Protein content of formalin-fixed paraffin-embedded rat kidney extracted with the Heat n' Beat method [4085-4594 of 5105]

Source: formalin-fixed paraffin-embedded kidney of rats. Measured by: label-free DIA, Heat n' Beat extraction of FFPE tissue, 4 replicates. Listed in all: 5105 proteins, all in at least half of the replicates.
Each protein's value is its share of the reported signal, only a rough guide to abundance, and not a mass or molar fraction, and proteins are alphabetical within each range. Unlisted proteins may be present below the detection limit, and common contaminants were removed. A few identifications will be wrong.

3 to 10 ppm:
AABR07061001.1; Abca2; Abca8a; Abhd4; Abhd6; Ablim3; Ace; Adad1; Adipoq; Aftph; Agpat4; Ahctf1; Akap10; Akap17a; Akap8; Akt1s1; Aldh18a1; Alox15; Amph; Anapc2; Ankmy2; Ankrd44; Ano10.
Ano6; Aox1; Araf; Arfgap1; Arhgap29; Arhgef16; Arhgef18; Arid1a; Arih2; Ark2n; Arl2bp; Arl6; Armt1; Ash2l; Asns; Ate1; Atg16l1; Atp1a3; Atp7a; Atrx; Bag1; Bag3; Baiap2l2.
Baz1b; Bcap29; Bloc1s1; Bltp3a; Bnip3; Borcs5; Brap; Brd3; Bspry; Bst2; Bzw2; C1qb; C2cd2l; C5; C6; Cab39l; Cand2; Capn5; Casp1; Casp7; Cavin3; Cbl; Ccdc141.
Cdc34; Cdc42ep4; Cdh11; Cdk16; Cdk5; Cdk9; Cds2; Cfap36; Chmp7; Chrac1; Clasp1; Clcc1; Clic3; Clip2; Clptm1; Clrn3; Cnnm3; Cnot10; Cnot11; Coa6; Cog1; Col4a6; Colec12.
Commd1; Commd8; Coq10a; Coro2b; Cpa3; Cpeb3; Crot; Cstf1; Cttnbp2nl; Cul4b; Cutc; Cwc15; Cyb5r2; Cyp2s1; Cyp2t1; Cyp4b1; Cyria; Daam1; Daam2; Dclk1; Dcun1d1; Ddhd2; Dennd4a.
Derl1; Dhrs7; Dhx36; Dhx58; Dis3l2; Dnajb6; Dnajc21; Dock5; Dock8; Dpcd; Dph2; Dpp8; Dst; Dtx3l; Dxo; Ebna1bp2; Ecsit; Eif1b; Eln; Eloa; Elp3; Emc10; ENSRNOG00000065543.
ENSRNOG00000069838; Epn2; Eps8l1; Ergic3; Eri3; Erlec1; Exoc6b; Exosc1; Exosc9; Fadd; Fads1; Fam162a; Fbxo21; Fbxo3; Fbxo30; Fbxw17; Fen1; Fkbp10; Fndc3a; Focad; G6pc1; Gab1; Gabpa.
Galnt1; Galnt3; Gatad2b; Gba2; Gcc2; Gga2; Gga3; Gnl3; Golm1; Gpkow; Gtf2f1; Gtf2f2; Habp4; Hat1; Hbe1l-ps1; Heatr5a; Hectd1; Hectd4; Hif1an; Hm13; Hopx; Hps5; Ift140.
Ift70a2; Igf2bp3; Ik; Il16; Il33; Il6st; Ilkap; Impact; Inpp5a; Ints11; Ints6; Irgm; Itga2; Itga5; Itga8; Itgb5; Itm2c; Itpr3; Jak1; Jam3; Jcad; Jmjd8; Jpt1.
Kat7; Kdsr; Kiaa2013; Kif27; Kifbp; Klhdc4; Lama3; Larp1b; Ldlrap1; Letmd1; Lgals8; Lnpk; Lpgat1; Lrch3; Lrrc58; Lrrfip1; Lrrfip2; Lsm14b; Luc7l; Magi3; Map1b; Map2k3; Map4k2.
Mapre2; Marcksl1; Mbd2; Mcfd2; Mcm7; Mcpt1; Mdc1; Meak7; Mepce; Mfap1al1; Mfn1; Miga2; Mlkl; Mospd2; Mpv17; Msh2; Mt-nd1; Mtmr1; Mup4-ps5; Mx1; Naa25; Nceh1; Nckipsd.
Ncor2; Ndufaf7; Nelfa; Nelfcd; Nfatc2ip; Nfyc; Nle1; Nmd3; Nmt2; Nosip; Nrp1; Nt5c1b; Ntn1; Nudt21; Nufip2; Nup205; Nup37; Nup54; Nxn; Orm1; Osbpl11; Osbpl9; Oxr1.
P33monox; P4ha2; Pacs2; Pacsin1; Paip2; Pak4; Palmd; Parp4; Pbp2; Pcid2; Pdcd2; Pdpk1; Pds5a; Pex11b; Pex11g; Pex13; Phf10; Pign; Pigs; Pik3r4; Pip4p1; Plcb4; Plcg2.
Plcl1; Plekhg3; Plscr3; Pold2; Poldip3; Pole3; Ppat; Ppfia3; Ppfibp1; Ppil4; Ppip5k2; Ppp1r14b; Ppp1r2; Ppp1r8; Ppp3cb; Ppp3cc; Ppp4r2; Ppp4r3a; Prcp; Prkcz; Prkg1; Prpf40b; Prune2.
Psmb8; Psme4; Psmg3; Ptges2; Ptgis; Ptpn13; Ptprj; Ptprk; Pudp; Q6AY72 (UPF0449 protein C19orf25 homolog); Qrich1; Qsox2; Qtrt2; Rab22a; Rab27b; Rab2b; Rab34; Rab3a; Rabif; Ralbp1; Ralgapb; Ranbp9; Raph1.
Rasa1; Rassf2; Rbm10; Rbm15; Rbm22; Rbm26; Rbm27; Rbm45; Rbms2; Rcsd1; Recql; Reg3g; Rfx1; Rgcc; RGD1310429; Rif1; Rilpl1; Ripor1; Rmnd5a; Rnf2; Rnf40; Ropn1l; Rpa1.
Rpa3; Rprd1a; Rprd2; Rrm1; Rtf1; Rwdd1; S100a16; Sarg; Scaf11; Scrn1; Sdf4; Sdr39u1; Selenom; Selenot; Septin10; Serpina6; Serpinb10; Sh3bp4; Shoc2; Shroom2; Sik3; Sirpa; Slc11a2.
Slc12a4; Slc13a3; Slc15a1; Slc1a4; Slc25a30; Slc25a35; Slc25a51; Slc29a3; Slc9a3; Smad1; Smad3; Smad4; Smarca2; Smarcc1; Smim26; Smtnl2; Snf8; Snrnp27; Sorl1; Spart; Spast; Spata20; Specc1.
Spint2; Srr; Stag1; Stambp; Stat5b; Stat6; Stk11; Stn1; Strip1; Stx17; Sult2b1; Svip; Tacc1; Taf5; Taf9; Tamm41; Tapt1; Tax1bp1; Tbc1d8b; Tbc1d9b; Tcof1; Tdrd3; Tek.
Thbd; Thnsl1; Thoc2; Thumpd3; Timm10b; Tm9sf1; Tmem106b; Tmem115; Tmem120a; Tmem63a; Tmf1; Tmub1; Tnik; Tp53bp1; Tpcn1; Tpd52l1; Tprn; Trabd; Trappc2b; Trappc2l; Triap1; Trmt5; Trmt6.
Tsr1; Ttc30a; Ttc39b; Ttc7b; Txndc9; Txnrd3; Tyw1; Uaca; Ubap1; Ube2b; Ube2h; Ube2o; Ube4b; Ublcp1; Ubr1; Ubr5; Uckl1; Usp25; Usp3; Usp40; Vars2; Vhl; Virma.
Vps37a; Vps39; Vps41; Vti1a; Wapl; Was; Wdfy3; Wdr12; Wdr18; Wdr54; Wdr7; Wdr70; Xpo6; Xpot; Xrcc5; Xrcc6; Ypel5; Yrdc; Ythdc1; Zbed5; Zc3h4; Zdhhc5; Zfand2b.
Zfand6; Zfp593; Zfp638; Zmpste24.